Glycyrrhetinic acid

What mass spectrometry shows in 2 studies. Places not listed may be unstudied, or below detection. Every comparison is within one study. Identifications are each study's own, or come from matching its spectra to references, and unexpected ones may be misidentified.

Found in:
blood plasma (Homo sapiens)  1 study
feces (microbial community with Homo sapiens)  1 study

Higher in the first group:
week 4 vs week 1 after diagnosis — stool of people with primary Clostridioides difficile infection — 2.9-fold (n=36)